Title: BT_0882, GTP cyclohydrolase 1 type 2 homolog in Bacteroides thetaiotaomicron

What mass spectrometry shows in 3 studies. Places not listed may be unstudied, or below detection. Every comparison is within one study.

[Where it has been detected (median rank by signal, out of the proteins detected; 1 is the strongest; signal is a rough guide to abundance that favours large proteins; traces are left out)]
cultured cells (Bacteroides thetaiotaomicron with Agathobacter rectalis): no. 1200 of 2000 (1 study)
cultured cells: no. 1200 of 2000 (3 studies, 780 to 1400)

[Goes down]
rokA deletion in ppGpp0 background vs ppGpp0 alone [whole cells of Bacteroides thetaiotaomicron VPI-5482]: 1.6x (n=6)